Title: Mtss2 MTSS I-BAR domain containing 2, Rattus norvegicus

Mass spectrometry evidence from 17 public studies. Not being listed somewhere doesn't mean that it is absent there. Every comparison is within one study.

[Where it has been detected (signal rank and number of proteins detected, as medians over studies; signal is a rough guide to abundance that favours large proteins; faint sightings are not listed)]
• cerebellum molecular layer	rank 1800 of 5100 (1 study)
• brain	rank 2100 of 6100 (2 studies, 2000 to 2200)
• cerebellar white matter	rank 2200 of 4900 (1 study)
• hippocampus	rank 2800 of 6800 (4 studies, 2200 to 3400)
• cortical neurons	rank 2300 of 4700 (1 study)
• medial amygdala	rank 2400 of 4500 (1 study)
• frontal cortex	rank 3300 of 5800 (2 studies, 2900 to 3600)
• neurointermediate lobe of pituitary	rank 3700 of 7000 (1 study)
• spinal cord	rank 3900 of 6700 (2 studies, 3200 to 4700)
• glomerulus	rank 4200 of 6200 (1 study)
• bone marrow mesenchymal stromal cells	rank 4900 of 7300 (1 study)

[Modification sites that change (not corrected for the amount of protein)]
• S419 phosphorylation (D4A3S6): DNP vs untreated — differentiated rat L6 myotubes — 3.6x lower (n=4)
• S419 phosphorylation (D4A3S6): aripiprazole vs untreated — differentiated rat L6 myotubes — 2.1x lower (n=4)
• S564 phosphorylation (D4A3S6): TPA vs untreated — differentiated rat L6 myotubes — 3.7x higher (n=3)
• S564 phosphorylation (D4A3S6): hyperosmotic stress vs untreated — differentiated rat L6 myotubes — 3.2x higher (n=3)
• S575 phosphorylation (D4A3S6): hyperosmotic stress vs untreated — differentiated rat L6 myotubes — 1.8x higher (n=3)
• S587 phosphorylation (D4A3S6): TPA vs untreated — differentiated rat L6 myotubes — 4.6x higher (n=3)
• S587 phosphorylation (D4A3S6): hyperosmotic stress vs untreated — differentiated rat L6 myotubes — 5.2x higher (n=3)
• T354 phosphorylation (D4A3S6): DNP vs untreated — differentiated rat L6 myotubes — 2x higher (n=4)
• T354 phosphorylation (D4A3S6): aripiprazole vs untreated — differentiated rat L6 myotubes — 2.7x higher (n=4)